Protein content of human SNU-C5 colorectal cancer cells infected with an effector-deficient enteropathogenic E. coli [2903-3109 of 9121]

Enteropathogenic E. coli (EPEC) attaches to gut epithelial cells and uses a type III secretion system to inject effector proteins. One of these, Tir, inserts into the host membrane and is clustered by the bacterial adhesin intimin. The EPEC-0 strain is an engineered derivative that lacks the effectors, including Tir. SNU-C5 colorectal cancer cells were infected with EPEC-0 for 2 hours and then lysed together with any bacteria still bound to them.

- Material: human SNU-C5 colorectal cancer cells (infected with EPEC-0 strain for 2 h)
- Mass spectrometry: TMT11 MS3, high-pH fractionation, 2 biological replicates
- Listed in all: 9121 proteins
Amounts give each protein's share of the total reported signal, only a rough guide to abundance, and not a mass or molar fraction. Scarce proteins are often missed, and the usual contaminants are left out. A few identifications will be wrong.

2903. FAS – Tumor necrosis factor receptor superfamily member 6 [P25445]  80 ppm
2904. CAT – Catalase [P04040]  80 ppm
2905. CDC45 – Cell division control protein 45 homolog [O75419]  80 ppm
2906. TIMMDC1 – Complex I assembly factor TIMMDC1, mitochondrial [Q9NPL8]  80 ppm
2907. NDUFS6 – NADH dehydrogenase [ubiquinone] iron-sulfur protein 6, mitochondrial [O75380]  80 ppm
2908. CFAP298 – Cilia- and flagella-associated protein 298 [P57076]  79 ppm
2909. CALCOCO2 – Calcium-binding and coiled-coil domain-containing protein 2 [Q13137]  79 ppm
2910. DYNLL1 – Dynein light chain 1, cytoplasmic [P63167]  79 ppm
2911. ORC4 – Origin recognition complex subunit 4 [O43929]  79 ppm
2912. MSTO1 – Protein misato homolog 1 [Q9BUK6]  79 ppm
2913. MED14 – Mediator of RNA polymerase II transcription subunit 14 [O60244]  79 ppm
2914. UBA52 – Ubiquitin-ribosomal protein eL40 fusion protein [P62987]  79 ppm
2915. NPM3 – Nucleoplasmin-3 [O75607]  79 ppm
2916. tktA – Transketolase 1 [P27302] from Escherichia coli  79 ppm
2917. VPS37B – Vacuolar protein sorting-associated protein 37B [Q9H9H4]  79 ppm
2918. MBD2 – Methyl-CpG-binding domain protein 2 [Q9UBB5]  79 ppm
2919. SMC6 – Structural maintenance of chromosomes protein 6 [Q96SB8]  79 ppm
2920. CKS1B – Cyclin-dependent kinases regulatory subunit 1 [P61024]  79 ppm
2921. PTPRE – Receptor-type tyrosine-protein phosphatase epsilon [P23469]  79 ppm
2922. KIF3A – Kinesin-like protein KIF3A [Q9Y496]  79 ppm
2923. TM9SF2 – Transmembrane 9 superfamily member 2 [Q99805]  79 ppm
2924. ENY2 – Transcription and mRNA export factor ENY2 [Q9NPA8]  79 ppm
2925. AFAP1L2 – Actin filament-associated protein 1-like 2 [Q8N4X5]  79 ppm
2926. NUB1 – NEDD8 ultimate buster 1 [Q9Y5A7]  79 ppm
2927. ZZEF1 – Zinc finger ZZ-type and EF-hand domain-containing protein 1 [O43149]  79 ppm
2928. glpK – Glycerol kinase [P0A6F3] from Escherichia coli  79 ppm
2929. BAX – Apoptosis regulator BAX [Q07812]  79 ppm
2930. PCBD1 – Pterin-4-alpha-carbinolamine dehydratase [P61457]  78 ppm
2931. FXR2 – RNA-binding protein FXR2 [P51116]  78 ppm
2932. TMEM209 – Transmembrane protein 209 [Q96SK2]  78 ppm
2933. RBM5 – RNA-binding protein 5 [P52756]  78 ppm
2934. TRIOBP – TRIO and F-actin-binding protein [Q9H2D6]  78 ppm
2935. ARHGEF7 – Rho guanine nucleotide exchange factor 7 [Q14155]  78 ppm
2936. FAH – Fumarylacetoacetase [P16930]  78 ppm
2937. GSK3B – Glycogen synthase kinase-3 beta [P49841]  78 ppm
2938. SEC11A – Signal peptidase complex catalytic subunit SEC11A [P67812]  78 ppm
2939. RHOT2 – Mitochondrial Rho GTPase 2 [Q8IXI1]  78 ppm
2940. GNA11 – Guanine nucleotide-binding protein subunit alpha-11 [P29992]  78 ppm
2941. MCAT – Malonyl-CoA-acyl carrier protein transacylase, mitochondrial [Q8IVS2]  78 ppm
2942. ISCU – Iron-sulfur cluster assembly enzyme ISCU [Q9H1K1]  78 ppm
2943. INTS6 – Integrator complex subunit 6 [Q9UL03]  78 ppm
2944. ARFGEF1 – Brefeldin A-inhibited guanine nucleotide-exchange protein 1 [Q9Y6D6]  78 ppm
2945. WBP4 – WW domain-binding protein 4 [O75554]  78 ppm
2946. CRIP1 – Cysteine-rich protein 1 [P50238]  78 ppm
2947. ADGRE5 – Adhesion G protein-coupled receptor E5 [P48960]  78 ppm
2948. MRPS26 – Small ribosomal subunit protein mS26 [Q9BYN8]  78 ppm
2949. DLG5 – Disks large homolog 5 [Q8TDM6]  78 ppm
2950. ERMP1 – Endoplasmic reticulum metallopeptidase 1 [Q7Z2K6]  77 ppm
2951. S100A16 – Protein S100-A16 [Q96FQ6]  77 ppm
2952. GTPBP1 – GTP-binding protein 1 [O00178]  77 ppm
2953. POLR2G – DNA-directed RNA polymerase II subunit RPB7 [P62487]  77 ppm
2954. FUNDC2 – FUN14 domain-containing protein 2 [Q9BWH2]  77 ppm
2955. TMEM205 – Transmembrane protein 205 [Q6UW68]  77 ppm
2956. ABCD1 – ATP-binding cassette sub-family D member 1 [P33897]  77 ppm
2957. RIDA – 2-iminobutanoate/2-iminopropanoate deaminase [P52758]  77 ppm
2958. TUT7 – Terminal uridylyltransferase 7 [Q5VYS8]  77 ppm
2959. DHX34 – Probable ATP-dependent RNA helicase DHX34 [Q14147]  77 ppm
2960. MRPL17 – Large ribosomal subunit protein bL17m [Q9NRX2]  77 ppm
2961. DENR – Density-regulated protein [O43583]  77 ppm
2962. SRSF2 – Serine/arginine-rich splicing factor 2 [Q01130]  77 ppm
2963. GTPBP10 – GTP-binding protein 10 [A4D1E9]  77 ppm
2964. LEO1 – RNA polymerase-associated protein LEO1 [Q8WVC0]  77 ppm
2965. RRP36 – Ribosomal RNA processing protein 36 homolog [Q96EU6]  77 ppm
2966. PPM1F – Protein phosphatase 1F [P49593]  77 ppm
2967. SLAIN2 – SLAIN motif-containing protein 2 [Q9P270]  77 ppm
2968. SRSF7 – Serine/arginine-rich splicing factor 7 [Q16629]  77 ppm
2969. adk – Adenylate kinase [P69441] from Escherichia coli  77 ppm
2970. POLR2J – DNA-directed RNA polymerase II subunit RPB11-a [P52435]  77 ppm
2971. MRPS12 – Small ribosomal subunit protein uS12m [O15235]  77 ppm
2972. NIF3L1 – NIF3-like protein 1 [Q9GZT8]  77 ppm
2973. ADA – Adenosine deaminase [P00813]  77 ppm
2974. FAR1 – Fatty acyl-CoA reductase 1 [Q8WVX9]  77 ppm
2975. GTF2E2 – Transcription initiation factor IIE subunit beta [P29084]  77 ppm
2976. oppA – Periplasmic oligopeptide-binding protein OppA [P23843] from Escherichia coli  76 ppm
2977. LIN7C – Protein lin-7 homolog C [Q9NUP9]  76 ppm
2978. DHRS4 – Dehydrogenase/reductase SDR family member 4 [Q9BTZ2]  76 ppm
2979. RBM47 – RNA-binding protein 47 [A0AV96]  76 ppm
2980. YTHDF1 – YTH domain-containing family protein 1 [Q9BYJ9]  76 ppm
2981. GTF3C3 – General transcription factor 3C polypeptide 3 [Q9Y5Q9]  76 ppm
2982. CHMP2A – Charged multivesicular body protein 2a [O43633]  76 ppm
2983. TRAPPC11 – Trafficking protein particle complex subunit 11 [Q7Z392]  76 ppm
2984. MTIF2 – Translation initiation factor IF-2, mitochondrial [P46199]  76 ppm
2985. USP19 – Ubiquitin carboxyl-terminal hydrolase 19 [O94966]  76 ppm
2986. MTHFS – 5-formyltetrahydrofolate cyclo-ligase [P49914]  76 ppm
2987. SP1 – Transcription factor Sp1 [P08047]  76 ppm
2988. PDCD6 – Programmed cell death protein 6 [O75340]  76 ppm
2989. TOP3B – DNA topoisomerase 3-beta-1 [O95985]  76 ppm
2990. TOMM5 – Mitochondrial import receptor subunit TOM5 homolog [Q8N4H5]  76 ppm
2991. LGMN – Legumain [Q99538]  76 ppm
2992. COPS8 – COP9 signalosome complex subunit 8 [Q99627]  76 ppm
2993. H3-4 – Histone H3.1t [Q16695]  76 ppm
2994. hupA – DNA-binding protein HU-alpha [P0ACF0] from Escherichia coli  76 ppm
2995. DCTN4 – Dynactin subunit 4 [Q9UJW0]  76 ppm
2996. TRAF2 – TNF receptor-associated factor 2 [Q12933]  76 ppm
2997. ZBTB7A – Zinc finger and BTB domain-containing protein 7A [O95365]  76 ppm
2998. PTER – N-acetyltaurine hydrolase [Q96BW5]  75 ppm
2999. TRAPPC3 – Trafficking protein particle complex subunit 3 [O43617]  75 ppm
3000. purA – Adenylosuccinate synthetase [P0A7D4] from Escherichia coli  75 ppm
3001. NDUFA12 – NADH dehydrogenase [ubiquinone] 1 alpha subcomplex subunit 12 [Q9UI09]  75 ppm
3002. CKAP2L – Cytoskeleton-associated protein 2-like [Q8IYA6]  75 ppm
3003. LSM4 – U6 snRNA-associated Sm-like protein LSm4 [Q9Y4Z0]  75 ppm
3004. TIMM9 – Mitochondrial import inner membrane translocase subunit Tim9 [Q9Y5J7]  75 ppm
3005. DBT – Lipoamide acyltransferase component of branched-chain alpha-keto acid dehydrogenase complex, mitochondrial [P11182]  75 ppm
3006. pepD – Cytosol non-specific dipeptidase [P15288] from Escherichia coli  75 ppm
3007. HGFAC – Hepatocyte growth factor activator serine protease [Q04756]  75 ppm
3008. GMFB – Glia maturation factor beta [P60983]  75 ppm
3009. MRPL14 – Large ribosomal subunit protein uL14m [Q6P1L8]  75 ppm
3010. UFSP2 – Ufm1-specific protease 2 [Q9NUQ7]  75 ppm
3011. AIDA – Axin interactor, dorsalization-associated protein [Q96BJ3]  75 ppm
3012. SNF8 – Vacuolar-sorting protein SNF8 [Q96H20]  75 ppm
3013. TIMM8A – Mitochondrial import inner membrane translocase subunit Tim8 A [O60220]  75 ppm
3014. PGRMC2 – Membrane-associated progesterone receptor component 2 [O15173]  75 ppm
3015. ERI3 – ERI1 exoribonuclease 3 [O43414]  75 ppm
3016. INPPL1 – Phosphatidylinositol 3,4,5-trisphosphate 5-phosphatase 2 [O15357]  75 ppm
3017. NDUFAB1 – Acyl carrier protein, mitochondrial [O14561]  75 ppm
3018. PADI1 – Protein-arginine deiminase type-1 [Q9ULC6]  75 ppm
3019. VAC14 – Protein VAC14 homolog [Q08AM6]  75 ppm
3020. COX6B1 – Cytochrome c oxidase subunit 6B1 [P14854]  75 ppm
3021. HINT2 – Adenosine 5'-monophosphoramidase HINT2 [Q9BX68]  75 ppm
3022. AAMP – Angio-associated migratory cell protein [Q13685]  75 ppm
3023. PIK3C3 – Phosphatidylinositol 3-kinase catalytic subunit type 3 [Q8NEB9]  75 ppm
3024. PTGR1 – Prostaglandin reductase 1 [Q14914]  75 ppm
3025. PRPF38A – Pre-mRNA-splicing factor 38A [Q8NAV1]  74 ppm
3026. PRPF39 – Pre-mRNA-processing factor 39 [Q86UA1]  74 ppm
3027. COMMD3 – COMM domain-containing protein 3 [Q9UBI1]  74 ppm
3028. PDCD10 – Programmed cell death protein 10 [Q9BUL8]  74 ppm
3029. GOLM2 – Protein GOLM2 [Q6P4E1]  74 ppm
3030. NEK7 – Serine/threonine-protein kinase Nek7 [Q8TDX7]  74 ppm
3031. TTC27 – Tetratricopeptide repeat protein 27 [Q6P3X3]  74 ppm
3032. NDUFC1 – NADH dehydrogenase [ubiquinone] 1 subunit C1, mitochondrial [O43677]  74 ppm
3033. glpD – Aerobic glycerol-3-phosphate dehydrogenase [P13035] from Escherichia coli  74 ppm
3034. GIT1 – ARF GTPase-activating protein GIT1 [Q9Y2X7]  74 ppm
3035. HSPA13 – Heat shock 70 kDa protein 13 [P48723]  74 ppm
3036. INTS11 – Integrator complex subunit 11 [Q5TA45]  74 ppm
3037. bamA – Outer membrane protein assembly factor BamA [P0A940] from Escherichia coli  74 ppm
3038. WIPF2 – WAS/WASL-interacting protein family member 2 [Q8TF74]  74 ppm
3039. ZNF787 – Zinc finger protein 787 [Q6DD87]  74 ppm
3040. ACAD8 – Isobutyryl-CoA dehydrogenase, mitochondrial [Q9UKU7]  74 ppm
3041. GIT2 – ARF GTPase-activating protein GIT2 [Q14161]  74 ppm
3042. PATL1 – Protein PAT1 homolog 1 [Q86TB9]  74 ppm
3043. BTF3L4 – Transcription factor BTF3 homolog 4 [Q96K17]  74 ppm
3044. KDSR – 3-ketodihydrosphingosine reductase [Q06136]  74 ppm
3045. ZGPAT – Zinc finger CCCH-type with G patch domain-containing protein [Q8N5A5]  74 ppm
3046. PSME3IP1 – PSME3-interacting protein [Q9GZU8]  74 ppm
3047. MRRF – Ribosome-recycling factor, mitochondrial [Q96E11]  74 ppm
3048. PAWR – PRKC apoptosis WT1 regulator protein [Q96IZ0]  74 ppm
3049. RCOR1 – REST corepressor 1 [Q9UKL0]  74 ppm
3050. MED16 – Mediator of RNA polymerase II transcription subunit 16 [Q9Y2X0]  73 ppm
3051. AHCYL1 – S-adenosylhomocysteine hydrolase-like protein 1 [O43865]  73 ppm
3052. CARHSP1 – Calcium-regulated heat-stable protein 1 [Q9Y2V2]  73 ppm
3053. INTS10 – Integrator complex subunit 10 [Q9NVR2]  73 ppm
3054. CELF1 – CUGBP Elav-like family member 1 [Q92879]  73 ppm
3055. KAT7 – Histone acetyltransferase KAT7 [O95251]  73 ppm
3056. SPECC1 – Cytospin-B [Q5M775]  73 ppm
3057. SMYD5 – Protein-lysine N-trimethyltransferase SMYD5 [Q6GMV2]  73 ppm
3058. RABGEF1 – Rab5 GDP/GTP exchange factor [Q9UJ41]  73 ppm
3059. PIH1D1 – PIH1 domain-containing protein 1 [Q9NWS0]  73 ppm
3060. RFK – Riboflavin kinase [Q969G6]  73 ppm
3061. nusA – Transcription termination/antitermination protein NusA [P0AFF6] from Escherichia coli  73 ppm
3062. TBCE – Tubulin-specific chaperone E [Q15813]  73 ppm
3063. POLR1D – DNA-directed RNA polymerases I and III subunit RPAC2 [P0DPB6]  73 ppm
3064. CYB5R1 – NADH-cytochrome b5 reductase 1 [Q9UHQ9]  73 ppm
3065. BCL10 – B-cell lymphoma/leukemia 10 [O95999]  73 ppm
3066. talB – Transaldolase B [P0A870] from Escherichia coli  73 ppm
3067. GRK2 – Beta-adrenergic receptor kinase 1 [P25098]  73 ppm
3068. PRORP – Mitochondrial ribonuclease P catalytic subunit [O15091]  73 ppm
3069. ISY1 – Pre-mRNA-splicing factor ISY1 homolog [Q9ULR0]  73 ppm
3070. serS – Serine--tRNA ligase [P0A8L1] from Escherichia coli  73 ppm
3071. TMEM201 – Transmembrane protein 201 [Q5SNT2]  73 ppm
3072. PON2 – Serum paraoxonase/arylesterase 2 [Q15165]  73 ppm
3073. KMT2A – Histone-lysine N-methyltransferase 2A [Q03164]  73 ppm
3074. EZH2 – Histone-lysine N-methyltransferase EZH2 [Q15910]  73 ppm
3075. fkpA – FKBP-type peptidyl-prolyl cis-trans isomerase FkpA [P45523] from Escherichia coli  73 ppm
3076. MRPL49 – Large ribosomal subunit protein mL49 [Q13405]  73 ppm
3077. FNDC3A – Fibronectin type-III domain-containing protein 3A [Q9Y2H6]  73 ppm
3078. CRYZL1 – Quinone oxidoreductase-like protein 1 [O95825]  73 ppm
3079. CCZ1B – Vacuolar fusion protein CCZ1 homolog B [P86790]  73 ppm
3080. SMARCD2 – SWI/SNF-related matrix-associated actin-dependent regulator of chromatin subfamily D member 2 [Q92925]  73 ppm
3081. CDC20 – Cell division cycle protein 20 homolog [Q12834]  72 ppm
3082. LCMT1 – Leucine carboxyl methyltransferase 1 [Q9UIC8]  72 ppm
3083. EHMT1 – Histone-lysine N-methyltransferase EHMT1 [Q9H9B1]  72 ppm
3084. ZFP36L1 – mRNA decay activator protein ZFP36L1 [Q07352]  72 ppm
3085. MYCBP2 – E3 ubiquitin-protein ligase MYCBP2 [O75592]  72 ppm
3086. DGKA – Diacylglycerol kinase alpha [P23743]  72 ppm
3087. serC – Phosphoserine aminotransferase [P23721] from Escherichia coli  72 ppm
3088. UBE2Q1 – Ubiquitin-conjugating enzyme E2 Q1 [Q7Z7E8]  72 ppm
3089. MIS18A – Protein Mis18-alpha [Q9NYP9]  72 ppm
3090. ATE1 – Arginyl-tRNA--protein transferase 1 [O95260]  72 ppm
3091. PRPSAP2 – Phosphoribosyl pyrophosphate synthase-associated protein 2 [O60256]  72 ppm
3092. pta – Phosphate acetyltransferase [P0A9M8] from Escherichia coli  72 ppm
3093. PABPN1 – Polyadenylate-binding protein 2 [Q86U42]  72 ppm
3094. MGA – MAX gene-associated protein [Q8IWI9]  72 ppm
3095. TMX2 – Thioredoxin-related transmembrane protein 2 [Q9Y320]  72 ppm
3096. ATP6AP1 – V-type proton ATPase subunit S1 [Q15904]  72 ppm
3097. HPF1 – Histone PARylation factor 1 [Q9NWY4]  72 ppm
3098. ATRX – Transcriptional regulator ATRX [P46100]  72 ppm
3099. RNASEH2B – Ribonuclease H2 subunit B [Q5TBB1]  72 ppm
3100. CCDC137 – Coiled-coil domain-containing protein 137 [Q6PK04]  72 ppm
3101. CFAP20 – Cilia- and flagella-associated protein 20 [Q9Y6A4]  72 ppm
3102. SLC20A1 – Sodium-dependent phosphate transporter 1 [Q8WUM9]  72 ppm
3103. POLB – DNA polymerase beta [P06746]  72 ppm
3104. TASOR – Protein TASOR [Q9UK61]  72 ppm
3105. SSU72 – RNA polymerase II subunit A C-terminal domain phosphatase SSU72 [Q9NP77]  72 ppm
3106. purH – Bifunctional purine biosynthesis protein PurH [P15639] from Escherichia coli  72 ppm
3107. TRMT112 – Multifunctional methyltransferase subunit TRM112-like protein [Q9UI30]  72 ppm
3108. SLC38A1 – Sodium-coupled neutral amino acid symporter 1 [Q9H2H9]  72 ppm
3109. STK26 – Serine/threonine-protein kinase 26 [Q9P289]  72 ppm